== Drosophila melanogaster mthl10 (Probable G-protein coupled receptor Mth-like 10) ==

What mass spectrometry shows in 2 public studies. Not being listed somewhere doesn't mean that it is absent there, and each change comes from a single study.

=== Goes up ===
- wing imaginal discs of third-instar larvae of Drosophila melanogaster | RpS3 heterozygous mutant vs wild type | 2.1× (n=3)

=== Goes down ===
- dissected guts of adult male Drosophila melanogaster | P. entomophila infection (6 h) vs uninfected | quantified only in male uninfected (n=5)
- dissected guts of adult male Drosophila melanogaster | P. entomophila infection (16 h) vs uninfected | quantified only in male uninfected (n=5)
- dissected guts of adult female Drosophila melanogaster | P. entomophila infection (16 h) vs uninfected | quantified only in female uninfected (n=5)